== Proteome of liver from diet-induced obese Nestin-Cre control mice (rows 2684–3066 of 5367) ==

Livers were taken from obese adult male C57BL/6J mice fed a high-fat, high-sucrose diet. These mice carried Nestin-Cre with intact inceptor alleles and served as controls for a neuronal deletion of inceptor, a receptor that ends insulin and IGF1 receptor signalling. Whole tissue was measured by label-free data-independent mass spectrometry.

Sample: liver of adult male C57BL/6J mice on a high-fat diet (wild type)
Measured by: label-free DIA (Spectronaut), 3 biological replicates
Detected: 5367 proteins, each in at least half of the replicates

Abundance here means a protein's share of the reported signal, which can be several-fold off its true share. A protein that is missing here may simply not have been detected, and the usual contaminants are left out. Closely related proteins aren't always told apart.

gene	protein name	amount (ppm)	seen in
Ap3d1	AP-3 complex subunit delta-1	19	3/3
Cmtr1	Cap-specific mRNA (nucleoside-2'-O-)-methyltransferase 1	19	3/3
Osbpl11	Oxysterol-binding protein-related protein 11	19	3/3
Kif3b	Kinesin-like protein KIF3B	19	3/3
Lin7c	Protein lin-7 homolog C	19	3/3
Srxn1	Sulfiredoxin-1	19	3/3
Npl	N-acetylneuraminate lyase	19	3/3
Pla2g6	85/88 kDa calcium-independent phospholipase A2	19	3/3
Cd38	ADP-ribosyl cyclase/cyclic ADP-ribose hydrolase 1	19	3/3
Setd3	Actin-histidine N-methyltransferase	19	3/3
Mff	Mitochondrial fission factor	19	3/3
Cpsf6	Isoform of Q6NVF9, Cleavage and polyadenylation specificity factor subunit 6	19	3/3
Dtymk	Thymidylate kinase	19	3/3
Ripk1	Receptor-interacting serine/threonine-protein kinase 1	19	3/3
Cdipt	CDP-diacylglycerol--inositol 3-phosphatidyltransferase	19	3/3
Fam234a	Protein FAM234A	19	3/3
Slc3a2	Amino acid transporter heavy chain SLC3A2	19	3/3
Bnip3l	BCL2/adenovirus E1B 19 kDa protein-interacting protein 3-like	19	3/3
Npc1	NPC intracellular cholesterol transporter 1	19	3/3
Swap70	Switch-associated protein 70	19	3/3
Rusf1	Isoform of Q91W34, RUS family member 1	19	3/3
Smoc1	SPARC-related modular calcium-binding protein 1	19	3/3
Eif5	Eukaryotic translation initiation factor 5	19	3/3
Ddx39a	Isoform of Q8VDW0, RNA helicase	19	3/3
Farp1	FERM, ARHGEF and pleckstrin domain-containing protein 1	19	3/3
Erlec1	Endoplasmic reticulum lectin 1	19	3/3
Stx17	Syntaxin-17	19	3/3
Tagln	Transgelin	19	3/3
Atpaf2	ATP synthase mitochondrial F1 complex assembly factor 2	19	3/3
Nefl	Neurofilament light polypeptide	19	3/3
Bloc1s4	Biogenesis of lysosome-related organelles complex 1 subunit 4	19	3/3
Neu1	Sialidase-1	19	3/3
Tbcd	Tubulin-specific chaperone D	19	3/3
Ascc3	Activating signal cointegrator 1 complex subunit 3	19	3/3
Numb	Protein numb homolog	19	3/3
Cfh	Complement factor H	19	3/3
Ubl4a	Ubiquitin-like protein 4A	19	3/3
Prrc2c	Protein PRRC2C	19	3/3
Ccdc47	PAT complex subunit CCDC47	19	3/3
Parp12	Protein mono-ADP-ribosyltransferase PARP12	19	3/3
Slco1a1	Solute carrier organic anion transporter family member 1A1	19	3/3
Dnaja1	DnaJ homolog subfamily A member 1	19	3/3
Cnpy3	Protein canopy homolog 3	19	3/3
Commd2	COMM domain-containing protein 2	19	3/3
Tbc1d13	TBC1 domain family member 13	19	3/3
Nmt2	Glycylpeptide N-tetradecanoyltransferase 2	19	3/3
Ormdl2	ORM1-like protein 2	19	3/3
Hsd17b7	3-keto-steroid reductase/17-beta-hydroxysteroid dehydrogenase 7	19	3/3
Vamp7	Vesicle-associated membrane protein 7	19	3/3
Macroh2a2	Core histone macro-H2A.2	19	3/3
Nckap1	Nck-associated protein 1	19	3/3
Dhcr24	Delta(24)-sterol reductase	19	3/3
Eps15l1	Epidermal growth factor receptor substrate 15-like 1	19	3/3
Tyw1	S-adenosyl-L-methionine-dependent tRNA 4-demethylwyosine synthase TYW1	19	3/3
Map7	Ensconsin	19	3/3
Tpp1	Tripeptidyl-peptidase 1	19	3/3
Trnt1	CCA tRNA nucleotidyltransferase 1, mitochondrial	19	3/3
Ampd1	AMP deaminase 1	19	2/3
Dnaja3	DnaJ homolog subfamily A member 3, mitochondrial	19	3/3
Golga5	Golgin subfamily A member 5	19	3/3
Mtch1	Mitochondrial carrier homolog 1	19	3/3
Pir	Pirin	19	3/3
Shfl	Shiftless antiviral inhibitor of ribosomal frameshifting protein homolog	19	3/3
Ahnak	PDZ domain-containing protein	18	3/3
Wnk2	Isoform of Q3UH66, Non-specific serine/threonine protein kinase	18	3/3
Mcam	Cell surface glycoprotein MUC18	18	3/3
Mob4	MOB-like protein phocein	18	3/3
Ehd4	EH domain-containing protein 4	18	3/3
Rnps1	RNA-binding protein with serine-rich domain 1	18	3/3
Mecp2	Methyl-CpG-binding protein 2	18	3/3
Ywhah	14-3-3 protein eta	18	3/3
Lsg1	Large subunit GTPase 1 homolog	18	3/3
Timm21	Mitochondrial import inner membrane translocase subunit Tim21	18	3/3
Mrps25	Small ribosomal subunit protein mS25	18	3/3
MGI:2146908	Uncharacterized protein C6orf132 homolog	18	3/3
Tial1	Isoform of P70318, Nucleolysin TIAR	18	3/3
Slc39a7	Zinc transporter SLC39A7	18	3/3
Gmpr2	GMP reductase 2	18	3/3
Phax	Phosphorylated adapter RNA export protein	18	3/3
Cbx1	Chromobox protein homolog 1	18	3/3
Adprh	ADP-ribosylhydrolase ARH1	18	3/3
Hnrnpul1	Heterogeneous nuclear ribonucleoprotein U-like protein 1	18	3/3
Syn3	Synapsin-3	18	2/3
Glb1	Beta-galactosidase	18	3/3
S100a1	Isoform of P56565, Protein S100	18	3/3
Skic3	Superkiller complex protein 3	18	3/3
Map1a	Microtubule-associated protein 1A	18	3/3
Cacybp	Calcyclin-binding protein	18	3/3
Pithd1	PITH domain-containing protein 1	18	3/3
Necap1	Adaptin ear-binding coat-associated protein 1	18	3/3
Arhgap17	Rho GTPase-activating protein 17	18	3/3
Mcm6	DNA replication licensing factor MCM6	18	3/3
Rad21	Double-strand-break repair protein rad21 homolog	18	3/3
Mrpl58	Large ribosomal subunit protein mL62	18	3/3
Mrps30	Large ribosomal subunit protein mL65	18	3/3
Ablim1	Isoform of Q8K4G5, Actin-binding LIM protein 1	18	3/3
Birc6	Dual E2 ubiquitin-conjugating enzyme/E3 ubiquitin-protein ligase BIRC6	18	3/3
Akap1	A-kinase anchor protein 1, mitochondrial	18	3/3
Mrpl3	Large ribosomal subunit protein uL3m	18	3/3
Spryd7	SPRY domain-containing protein 7	18	3/3
Cox20	Cytochrome c oxidase assembly protein COX20, mitochondrial	18	3/3
Sbno1	Protein strawberry notch homolog 1	18	3/3
Hexb	Beta-hexosaminidase subunit beta	18	3/3
Mtif2	Translation initiation factor IF-2, mitochondrial	18	3/3
Apip	Methylthioribulose-1-phosphate dehydratase	18	3/3
Fam169a	Soluble lamin-associated protein of 75 kDa	18	2/3
Tars2	Threonine--tRNA ligase, mitochondrial	18	3/3
Hcfc1	Host cell factor 1	18	3/3
Srsf11	RRM domain-containing protein	18	3/3
Wbp2	WW domain-binding protein 2	18	3/3
Trip6	Thyroid receptor-interacting protein 6	18	3/3
Wdr48	WD repeat-containing protein 48	18	3/3
Ciao3	Cytosolic iron-sulfur assembly component 3	18	3/3
Ranbp2	E3 SUMO-protein ligase RanBP2	18	3/3
Lrpap1	Alpha-2-macroglobulin receptor-associated protein	18	3/3
Eif2b2	Translation initiation factor eIF2B subunit beta	18	3/3
Trip11	GRIP domain-containing protein	18	3/3
Sec16a	Protein transport protein Sec16A	18	3/3
Prcc	Papillary Renal Cell carcinoma (Translocation-associated)	18	3/3
Klhl9/Klhl13	Kelch-like protein 9	18	3/3
Tbc1d17	TBC1 domain family member 17	18	3/3
Akt2	RAC-beta serine/threonine-protein kinase	18	3/3
2900026A02Rik	Isoform of Q8BRV5, Tankyrase_bdg_C domain-containing protein	18	3/3
Rac3	Ras-related C3 botulinum toxin substrate 3	18	3/3
Trappc8	Trafficking protein particle complex 8	18	3/3
Abcf3	ATP-binding cassette sub-family F member 3	18	3/3
Cd81	CD81 antigen	18	3/3
Nif3l1	NIF3-like protein 1	18	3/3
Golga2	Golgin subfamily A member 2	18	3/3
Ppp2r5d	Serine/threonine-protein phosphatase 2A 56 kDa regulatory subunit	18	3/3
Dtnb	Dystrobrevin beta	18	3/3
Hspb1	Heat shock protein beta-1	18	3/3
Abtb3	Ankyrin repeat- and BTB/POZ domain-containing protein 3	18	3/3
Ndrg1	Protein NDRG1	18	3/3
Pex39	Peroxisomal biogenesis factor 39	18	3/3
Atp6v1f	V-type proton ATPase subunit F	18	3/3
Chordc1	Cysteine and histidine-rich domain-containing protein 1	18	3/3
Dhx30	ATP-dependent RNA helicase DHX30	18	3/3
Ugt1a1	UDP-glucuronosyltransferase 1A1	18	3/3
Mcf2l	Guanine nucleotide exchange factor DBS	18	2/3
Fam136a	Protein FAM136A	18	3/3
Chuk	Inhibitor of nuclear factor kappa-B kinase subunit alpha	18	3/3
Ppp4r3a	Serine/threonine-protein phosphatase 4 regulatory subunit 3A	18	3/3
Cfd	Complement factor D	18	3/3
Pdxdc1	Pyridoxal-dependent decarboxylase domain-containing protein 1	18	3/3
Cap1	Adenylyl cyclase-associated protein 1	18	3/3
Ppme1	Protein phosphatase methylesterase 1	18	3/3
Capzb	F-actin-capping protein subunit beta	18	3/3
Casp3	Caspase-3	18	3/3
Czib	CXXC motif containing zinc binding protein	18	3/3
Kdm1a	Lysine-specific histone demethylase 1A	17	3/3
Dpp7	Dipeptidyl peptidase 2	17	3/3
Abcb6	ATP-binding cassette sub-family B member 6	17	3/3
Leo1	RNA polymerase-associated protein LEO1	17	3/3
Nae1	NEDD8-activating enzyme E1 regulatory subunit	17	3/3
Vps13d	Isoform of B1ART2, UBA domain-containing protein	17	3/3
Eif3j1/Eif3j2	Eukaryotic translation initiation factor 3 subunit J-A	17	3/3
Get4	Golgi to ER traffic protein 4 homolog	17	3/3
Gnb4	Guanine nucleotide-binding protein subunit beta-4	17	3/3
H2-Ab1	H-2 class II histocompatibility antigen, A beta chain	17	3/3
Tmem205	Transmembrane protein 205	17	3/3
Dis3	Exosome complex exonuclease RRP44	17	3/3
Pip4k2b	Phosphatidylinositol 5-phosphate 4-kinase type-2 beta	17	3/3
Cog7	Conserved oligomeric Golgi complex subunit 7	17	3/3
Rab3gap2	Rab3 GTPase-activating protein non-catalytic subunit	17	3/3
Rabggta	Geranylgeranyl transferase type-2 subunit alpha	17	3/3
Ilkap	Integrin-linked kinase-associated serine/threonine phosphatase 2C	17	3/3
Pgap1	GPI inositol-deacylase	17	3/3
Ptpmt1	Phosphatidylglycerophosphatase and protein-tyrosine phosphatase 1	17	3/3
Igf2r	Cation-independent mannose-6-phosphate receptor	17	3/3
Mapk3	Mitogen-activated protein kinase 3	17	3/3
Lrrfip1	Leucine-rich repeat flightless-interacting protein 1	17	3/3
Ptgr2	Prostaglandin reductase 2	17	3/3
Txndc9	Thioredoxin domain-containing protein 9	17	3/3
Chka	Choline kinase alpha	17	3/3
Sgk2	Serine/threonine-protein kinase Sgk2	17	3/3
Mtfp1	Mitochondrial fission process protein 1	17	3/3
Prpsap2	Phosphoribosyl pyrophosphate synthase-associated protein 2	17	3/3
Psmg1	Proteasome assembly chaperone 1	17	3/3
Jak1	Tyrosine-protein kinase JAK1	17	3/3
Paip1	Isoform of Q8VE62, MIF4G domain-containing protein	17	3/3
Rab4a	Ras-related protein Rab-4A	17	3/3
Ptprd	Receptor-type tyrosine-protein phosphatase delta	17	3/3
Arnt	Aryl hydrocarbon receptor nuclear translocator	17	3/3
Alg2	Alpha-1,3/1,6-mannosyltransferase ALG2	17	3/3
Aip	AH receptor-interacting protein	17	3/3
Tjp3	Tight junction protein ZO-3	17	3/3
Gemin5	Gem-associated protein 5	17	3/3
Qsox1	Sulfhydryl oxidase 1	17	3/3
Abhd5	1-acylglycerol-3-phosphate O-acyltransferase ABHD5	17	3/3
Mov10	Putative helicase MOV-10	17	3/3
Ccdc93	Coiled-coil domain-containing protein 93	17	3/3
Srp14	Signal recognition particle 14 kDa protein	17	3/3
Mettl27	Isoform of Q8BGM4, Methyltransf_25 domain-containing protein	17	3/3
Pde8a	High affinity cAMP-specific and IBMX-insensitive 3',5'-cyclic phosphodiesterase 8A	17	3/3
Fbxo22	F-box only protein 22	17	3/3
Pacs2	Phosphofurin acidic cluster sorting protein 2	17	3/3
Prkaa2	5'-AMP-activated protein kinase catalytic subunit alpha-2	17	3/3
Rmdn1	Regulator of microtubule dynamics protein 1	17	3/3
Cd68	Macrosialin	17	3/3
Chmp1a	Charged multivesicular body protein 1a	17	3/3
Chdh	Choline dehydrogenase, mitochondrial	17	3/3
Tubg1	Tubulin gamma-1 chain	17	3/3
Lsm4	U6 snRNA-associated Sm-like protein LSm4	17	3/3
C2cd2	C2 domain-containing protein 2	17	3/3
Nid1	Nidogen-1	17	3/3
Exoc7	Exocyst complex component 7	17	3/3
Pi4kb	Phosphatidylinositol 4-kinase beta	17	3/3
Itpr1	Inositol 1,4,5-trisphosphate-gated calcium channel ITPR1	17	3/3
Cotl1	Coactosin-like protein	17	3/3
Ilf3	Interleukin enhancer-binding factor 3	17	3/3
Insr	Insulin receptor	17	3/3
Faf1	FAS-associated factor 1	17	3/3
Cgn	Isoform of P59242, Myosin_tail_1 domain-containing protein	17	3/3
Eif2s3y	Eukaryotic translation initiation factor 2 subunit 3, Y-linked	17	3/3
Snrpd3	Small nuclear ribonucleoprotein Sm D3	17	3/3
Nemf	Ribosome quality control complex subunit NEMF	17	3/3
Asah2	Neutral ceramidase	17	3/3
Atxn10	Ataxin-10	17	3/3
Bub3	Mitotic checkpoint protein BUB3	17	3/3
Smarcc2	SWI/SNF complex subunit SMARCC2	17	3/3
Cdh13	Cadherin-13	17	3/3
Strn	Striatin	17	3/3
Kif13b	Kinesin family member 13B	17	3/3
Shtn1	Shootin-1	17	3/3
Mrpl16	Large ribosomal subunit protein uL16m	17	3/3
Spg7	Mitochondrial inner membrane m-AAA protease component paraplegin	17	3/3
Herc4	Probable E3 ubiquitin-protein ligase HERC4	17	3/3
Dync1i2	Cytoplasmic dynein 1 intermediate chain 2	17	3/3
Exoc2	Exocyst complex component 2	17	3/3
Thumpd3	tRNA (guanine(6)-N(2))-methyltransferase THUMP3	17	3/3
Mapre3	Isoform of Q6PER3, Microtubule-associated protein RP/EB family member 3	17	3/3
Lgals9	Galectin-9	17	3/3
Ubac2	Ubiquitin-associated domain-containing protein 2	16	3/3
Fxr1	RNA-binding protein FXR1	16	3/3
Trmu	Mitochondrial tRNA-specific 2-thiouridylase 1	16	3/3
Tm9sf4	Transmembrane 9 superfamily member 4	16	3/3
Cast	Calpastatin	16	3/3
Usp15	Ubiquitin carboxyl-terminal hydrolase 15	16	3/3
Vtn	Vitronectin	16	3/3
Tjp2	Tight junction protein 2	16	3/3
Mrpl39	Large ribosomal subunit protein mL39	16	3/3
Stim1	Stromal interaction molecule 1	16	3/3
Gdi1	Rab GDP dissociation inhibitor alpha	16	3/3
Bloc1s1	Biogenesis of lysosome-related organelles complex 1 subunit 1	16	3/3
Yy1	Transcriptional repressor protein YY1	16	3/3
Cfb	Complement factor B	16	3/3
Bysl	Bystin	16	3/3
F7	Coagulation factor VII	16	3/3
Exosc4	Exosome complex component RRP41	16	3/3
Plcb3	1-phosphatidylinositol 4,5-bisphosphate phosphodiesterase beta-3	16	3/3
MGI:1920042	Uncharacterized protein C2orf72 homolog	16	3/3
Galnt2	Polypeptide N-acetylgalactosaminyltransferase 2	16	3/3
Clpb	Mitochondrial disaggregase	16	3/3
Isca1	Iron-sulfur cluster assembly 1 homolog, mitochondrial	16	3/3
Uevld	Ubiquitin-conjugating enzyme E2 variant 3	16	3/3
Scg2	Secretogranin-2	16	3/3
Slc44a1	Choline transporter-like protein 1	16	3/3
Etnk2	Ethanolamine kinase 2	16	3/3
Ago1	Protein argonaute-1	16	3/3
Fbxl16	F-box/LRR-repeat protein 16	16	2/3
Bcl7a	B-cell CLL/lymphoma 7 protein family member A	16	3/3
Shpk	Sedoheptulokinase	16	3/3
Lgals8	Galectin-8	16	3/3
Nptn	Neuroplastin	16	3/3
Aaas	Aladin	16	3/3
Mrpl48	Isoform of Q8JZS9, Ribosomal_S10 domain-containing protein	16	3/3
Hs1bp3	HCLS1-binding protein 3	16	3/3
Irgm2	Immunity-related GTPase family M protein 2	16	3/3
Cept1	Choline/ethanolaminephosphotransferase 1	16	3/3
Yif1b	Protein YIF1B	16	3/3
Atp1b3	Sodium/potassium-transporting ATPase subunit beta-3	16	3/3
Inhca	Inhibitor of carbonic anhydrase	16	3/3
Slc35d1	Nucleotide sugar transporter SLC35D1	16	3/3
Hsph1	Heat shock protein 105 kDa	16	3/3
Rras2	Ras-related protein R-Ras2	16	3/3
Casp8	Caspase-8	16	3/3
Reep3	Receptor expression-enhancing protein 3	16	3/3
Gpc4	Glypican-4	16	3/3
Pafah1b3	Platelet-activating factor acetylhydrolase IB subunit alpha1	16	3/3
Dus2	tRNA-dihydrouridine(20) synthase [NAD(P)+]-like	16	3/3
Prrc2a	Protein PRRC2A	16	3/3
Pip4p2	Type 2 phosphatidylinositol 4,5-bisphosphate 4-phosphatase	16	3/3
Mpi	Mannose-6-phosphate isomerase	16	3/3
Mgam	Maltase-glucoamylase	16	3/3
Tymp	Thymidine phosphorylase	16	3/3
Mob1b	MOB kinase activator 1B	16	3/3
Tha1	Beta_elim_lyase domain-containing protein	16	3/3
Hk1	Hexokinase-1	16	3/3
Fastkd2	FAST kinase domain-containing protein 2, mitochondrial	16	3/3
Coro7	Coronin-7	16	3/3
Pltp	Phospholipid transfer protein	16	3/3
Ndufb1	NADH dehydrogenase [ubiquinone] 1 beta subcomplex subunit 1	16	3/3
Ak5	Adenylate kinase isoenzyme 5	16	2/3
Pex12	Peroxisome assembly protein 12	16	3/3
Man2a2	Alpha-mannosidase 2x	16	3/3
Tmem109	Voltage-gated monoatomic cation channel TMEM109	16	3/3
Mlst8	Target of rapamycin complex subunit LST8	16	3/3
Ank1	Ankyrin-1	16	3/3
Acsl4	Long-chain-fatty-acid--CoA ligase 4	16	3/3
Morf4l1	Mortality factor 4-like protein 1	16	3/3
Palld	Palladin	16	3/3
Slc25a46	Mitochondrial outer membrane protein SLC25A46	16	3/3
Manba	Beta-mannosidase	16	3/3
Parp3	Protein mono-ADP-ribosyltransferase PARP3	16	3/3
Tysnd1	Peroxisomal leader peptide-processing protease	16	3/3
Ckap4	Cytoskeleton-associated protein 4	16	3/3
Ppp1r2	Protein phosphatase inhibitor 2	16	3/3
H2-K1	H-2 class I histocompatibility antigen, K-B alpha chain	16	3/3
Heatr5a	HEAT repeat-containing protein 5A	15	3/3
Tex2	Testis-expressed protein 2	15	3/3
Cgnl1	Cingulin-like protein 1	15	3/3
Alkbh6	Probable RNA/DNA demethylase ALKBH6	15	3/3
Tinagl1	Tubulointerstitial nephritis antigen-like	15	3/3
Tmx1	Thioredoxin-related transmembrane protein 1	15	3/3
Flnc	Filamin-C	15	3/3
Bhmt2	S-methylmethionine--homocysteine S-methyltransferase BHMT2	15	3/3
Sra1	Steroid receptor RNA activator 1	15	3/3
Scamp1	Secretory carrier-associated membrane protein 1	15	3/3
Serpinb6	Serpin B6	15	3/3
Dgat2	Diacylglycerol O-acyltransferase 2	15	3/3
Prkci	Protein kinase C iota type	15	3/3
Plxnd1	Plexin-D1	15	3/3
Capg	Isoform of P24452, Capping protein (Actin filament), gelsolin-like	15	3/3
Fhit	Bis(5'-adenosyl)-triphosphatase	15	3/3
Ltn1	E3 ubiquitin-protein ligase listerin	15	3/3
R3hdm1	R3H domain-containing 1	15	3/3
Pawr	PRKC apoptosis WT1 regulator protein	15	3/3
Lman2l	Isoform of P59481, VIP36-like protein	15	3/3
Coq8b	Atypical kinase COQ8B, mitochondrial	15	3/3
Ppp4r1	Serine/threonine-protein phosphatase 4 regulatory subunit 1	15	3/3
Abca8b	ABC-type organic anion transporter ABCA8B	15	3/3
Igfbp4	Insulin-like growth factor-binding protein 4	15	3/3
Arhgap1	Rho GTPase-activating protein 1	15	3/3
Kank1	KN motif and ankyrin repeat domains 1	15	3/3
Gmps	GMP synthase [glutamine-hydrolyzing]	15	3/3
Hdac1	Histone deacetylase 1	15	3/3
Abcg5	ATP-binding cassette sub-family G member 5	15	3/3
Slc2a1	Solute carrier family 2, facilitated glucose transporter member 1	15	3/3
Dnajb4	DnaJ homolog subfamily B member 4	15	3/3
Myl9	Myosin regulatory light polypeptide 9	15	3/3
Dio1	Type I iodothyronine deiodinase	15	3/3
Eps15	Epidermal growth factor receptor substrate 15	15	3/3
Fcsk	L-fucose kinase	15	3/3
Timmdc1	Complex I assembly factor TIMMDC1, mitochondrial	15	3/3
Erbin	Erbin	15	3/3
Tap1	Antigen peptide transporter 1	15	3/3
Cmtm4	CKLF-like MARVEL transmembrane domain-containing protein 4	15	3/3
Itih1	Inter-alpha-trypsin inhibitor heavy chain H1	15	3/3
Ube2z	Ubiquitin-conjugating enzyme E2 Z	15	3/3
Pisd	Phosphatidylserine decarboxylase proenzyme, mitochondrial	15	3/3
Tra2a	Transformer-2 protein homolog alpha	15	3/3
Mrpl38	Large ribosomal subunit protein mL38	15	3/3
Nup205	Nucleoporin 205	15	3/3
Vps53	Vacuolar protein sorting-associated protein 53 homolog	15	3/3
Macrod1	ADP-ribose glycohydrolase MACROD1	15	3/3
Srrt	Serrate RNA effector molecule homolog	15	3/3
Slco2b1	Solute carrier organic anion transporter family member 2B1	15	3/3
Prkd1	Serine/threonine-protein kinase D1	15	3/3
Tbca	Tubulin-specific chaperone A	15	3/3
Ube2h	Ubiquitin-conjugating enzyme E2 H	15	3/3
Snrpa	U1 small nuclear ribonucleoprotein A	15	3/3
Mrps31	Small ribosomal subunit protein mS31	15	3/3
Gtf2i	General transcription factor II-I	15	3/3
Flot1	Flotillin-1	15	3/3
Tex264	Testis-expressed protein 264 homolog	15	3/3
Hgsnat	Heparan-alpha-glucosaminide N-acetyltransferase	15	3/3
Arhgef7	Rho guanine nucleotide exchange factor 7	15	3/3
Daam1	Disheveled-associated activator of morphogenesis 1	15	3/3
Csrp3	Cysteine and glycine-rich protein 3	15	3/3
Itgb8	Integrin beta-8	15	2/3
Trim14	Tripartite motif-containing protein 14	15	3/3
Tcerg1	Transcription elongation regulator 1	15	3/3
Bche	Cholinesterase	15	3/3
Dennd5b	DENN domain-containing protein 5B	15	3/3
Hmgn5	High mobility group nucleosome-binding domain-containing protein 5	15	3/3
Tns2	Tensin-2	15	3/3
Fars2	Phenylalanine--tRNA ligase, mitochondrial	15	3/3
Agfg2	Arf-GAP domain and FG repeat-containing protein 2	15	3/3
Ythdf1	YTH domain-containing family protein 1	15	3/3
Dctn4	Dynactin subunit 4	15	3/3
Ube2k	Ubiquitin-conjugating enzyme E2 K	15	3/3
Rbbp7	Histone-binding protein RBBP7	15	3/3